Schizosaccharomyces pombe nrd1, Negative regulator of differentiation 1

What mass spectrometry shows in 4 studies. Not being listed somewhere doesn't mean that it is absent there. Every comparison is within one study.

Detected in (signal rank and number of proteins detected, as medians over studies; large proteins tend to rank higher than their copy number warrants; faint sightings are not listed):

• cultured cells; rank 1500 of 2400 (3 studies, 1200 to 1500)

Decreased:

• Schizosaccharomyces pombe whole-cell lysates; phosphate-free medium for 8 h vs before starvation: 1.4x
• Schizosaccharomyces pombe whole-cell lysates; phosphate-free medium for 12 h vs before starvation: 1.7x
• Schizosaccharomyces pombe whole-cell lysates; phosphate-free medium for 24 h vs before starvation: 2.4x